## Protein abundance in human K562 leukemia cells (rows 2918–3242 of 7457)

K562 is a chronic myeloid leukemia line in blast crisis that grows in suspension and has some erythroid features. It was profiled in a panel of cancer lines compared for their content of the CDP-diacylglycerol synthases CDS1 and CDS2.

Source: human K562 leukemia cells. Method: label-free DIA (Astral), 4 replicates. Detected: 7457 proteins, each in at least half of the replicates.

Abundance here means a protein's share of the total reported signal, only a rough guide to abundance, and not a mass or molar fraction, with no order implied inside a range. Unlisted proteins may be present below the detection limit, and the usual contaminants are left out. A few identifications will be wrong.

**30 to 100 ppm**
* AAMP
* ACSL1
* ANAPC1
* ARL6IP4
* ASH2L
* B2M
* BAZ1A
* BCAP29
* BCL2L13
* CAMK2G
* CCDC59
* CCNA2
* CHMP3
* CLASP1
* CLPTM1L
* CNOT2
* COX7C
* CPSF4
* DBI
* DBT
* DERL1
* DNAJC12
* DNAJC3
* ELAC2
* ELP2
* ESF1
* ETFDH
* EXOC2
* FASTKD2
* FLYWCH2
* FMNL1
* FYTTD1
* GATA1
* GEMIN2
* GEMIN4
* GET4
* GINS4
* GMPR2
* GNS
* GOLGA3
* GOLGA7
* GPATCH8
* GUSB
* HDAC3
* HLTF
* INTS3
* ISCU
* KLC2
* L2HGDH
* LAMTOR1
* LEO1
* LRRK1
* MAP1S
* MAP7D1
* METTL14
* MGME1
* MMGT1
* MRPL10
* MRPL50
* NEDD4
* NIPSNAP1
* NRM
* PATL1
* PDE3B
* PEX11B
* PFDN5
* PFKFB2
* PGK2
* PIGK
* PKMYT1
* PNKD
* POLR3C
* POLR3E
* PPHLN1
* PPM1B
* PPP2R5A
* PPP6R3
* PRPSAP2
* PSMG3
* PTCD1
* RAB11FIP1
* RBBP5
* RBM6
* RCOR1
* RGS10
* RNASEH2A
* RSF1
* SEC24B
* SLC29A1
* SNRNP27
* STAM
* STAMBP
* SYF2
* TMEM209
* TNFRSF8
* TOR1A
* UBE2H
* UBE2R2
* UBR7
* UPF2
* VPS11
* XPC
* XPO4
* YES1
* YTHDC2
* ZNF330

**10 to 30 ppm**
* AAGAB
* ABL1
* ACSL4
* ADD3
* ADI1
* ADPGK
* AGO2
* AKAP17A
* ALDH16A1
* ALDH6A1
* ANKFY1
* ANKRD28
* ANKRD52
* APOL2
* APOO
* ARFIP1
* ARHGAP18
* ARHGAP4
* ARL15
* ARL6IP6
* ARL8A
* ARMC8
* ARMCX3
* ASCC3
* ATAD3B
* ATP13A1
* ATP2B1
* ATP6V1F
* BAIAP2
* BAIAP2L1
* BRI3BP
* C11orf54
* C8orf82
* CA1
* CAB39L
* CAPN7
* CC2D1B
* CCDC22
* CCDC88A
* CD58
* CDC40
* CDK7
* CDKAL1
* CEBPB
* CHD1L
* CHMP2B
* CKAP2
* CLNS1A
* CMIP
* COG4
* COMMD2
* COX15
* COX16
* COX7A2L
* CPT1A
* CRNKL1
* CSNK1D/CSNK1E
* CTCF
* CTDSPL2
* DBR1
* DCAF11
* DCAF16
* DCP1A
* DCTN5
* DCUN1D1
* DHODH
* DHRS4L1/DHRS4
* DHX38
* DIABLO
* DLGAP5
* DMAP1
* DNAAF10
* DNAJB6
* DOHH
* DRG2
* DTNBP1
* EARS2
* EEF2K
* EIPR1
* ENDOG
* ERMP1
* EXOC5
* EXOC6
* FAM3C
* FAM83A
* FCHO1
* FDFT1
* FLAD1
* FUCA2
* GALK2
* GALNT2
* GALNT5
* GCC2
* GMDS
* GPN1
* GRN
* GSE1
* GTF3C1
* GTF3C2
* GUK1
* HCLS1
* HMGCL
* IFI35
* ISOC2
* ITPKA
* KIF14
* KIF16B
* KNTC1
* KRI1
* L3HYPDH
* LAGE3
* LANCL2
* LEMD3
* LRSAM1
* LTN1
* MAPK14
* MAPKAPK2
* MED15
* MED18
* METTL2A/METTL2B
* MFF
* MGST1
* MINPP1
* MIPEP
* MLF2
* MMS19
* MRM3
* MRPL33
* MTHFS
* N4BP1
* NADK2
* NCAPG2
* NEMP1
* NHLRC2
* NIPBL
* NME3
* NR2C2AP
* NRF1
* NSUN2
* NT5C3B
* NUDT12
* NUP188
* ODF2
* ORC2
* OSBPL9
* OVOS1
* PALS2
* PAPOLA
* PDXP
* PEA15
* PEX3
* PKN1
* POLA2
* POLD3
* POLE
* POP4
* PPIP5K2
* PRC1
* PRMT7
* PRPF38A
* PRPSAP1
* PTGFRN
* PTPN12
* PTPN2
* PUM1
* RAB18
* RAB5B
* RABEPK
* RABGGTB
* RBM5
* RBMX2
* RBX1
* RCC1L
* RIOK3
* RNF123
* RPP40
* RRAGB/RRAGA
* RSL24D1
* RWDD4
* SDE2
* SEL1L
* SHPK
* SLC25A19
* SLC38A2
* SMG1
* SOAT1
* STX18
* SWAP70
* THAP12
* THEM6
* TIMM29
* TJP1
* TKFC
* TMEM126A
* TMEM161A
* TMT1A
* TNKS1BP1
* TONSL
* TOR1B
* TRAPPC8
* TRIM56
* TUSC3
* UBQLN4
* UHRF1
* UTP25
* VAC14
* VMA12
* VPS33B
* VPS53
* WARS2
* WDR44
* WIZ
* XPR1
* YLPM1
* YTHDF3
* ZBTB11
* ZFC3H1
* ZMYND8
* ZNF598